## V-type proton ATPase subunit a (ATP6V0A1) in Macaca mulatta [F7FMM0]

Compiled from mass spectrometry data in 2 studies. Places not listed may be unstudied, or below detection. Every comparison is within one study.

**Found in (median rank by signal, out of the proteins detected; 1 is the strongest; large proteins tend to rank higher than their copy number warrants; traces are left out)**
- supramarginal gyrus | rank 130 of 6200 (1 study)
- superior temporal gyrus | rank 130 of 6000 (1 study)
- frontal pole | rank 140 of 6000 (1 study)
- hippocampus | rank 170 of 5800 (1 study)
- pituitary gland | rank 240 of 7200 (1 study)
- hypothalamus | rank 270 of 6100 (1 study)
- kidney | rank 650 of 5900 (1 study)
- dorsolateral prefrontal cortex | rank 320 of 1100 (1 study)
- entorhinal cortex | rank 420 of 1300 (1 study)
- adrenal gland | rank 1200 of 7100 (1 study)
- primary visual cortex | rank 560 of 1200 (1 study)
- pancreas | rank 1800 of 5300 (1 study)
- aortic arch | rank 1800 of 4800 (1 study)
- lung | rank 2000 of 6200 (1 study)
- cecum | rank 2200 of 6500 (1 study)
- ileocecum | rank 2100 of 5300 (1 study)
- carotid artery | rank 2000 of 4500 (1 study)
- stomach | rank 2500 of 6600 (1 study)
- skin of back | rank 2500 of 5300 (1 study)
- spleen | rank 2800 of 6400 (1 study)
- facial skin | rank 2200 of 3400 (1 study)
- femoral artery | rank 2200 of 3500 (1 study)
- heart | rank 2200 of 3300 (1 study)
- thymus | rank 3300 of 6800 (1 study)
- duodenum | rank 3400 of 5900 (1 study)
- ovary | rank 3000 of 4400 (1 study)
- thyroid gland | rank 3200 of 5000 (1 study)
- uterus | rank 3200 of 4800 (1 study)
- fallopian tube | rank 3900 of 6400 (1 study)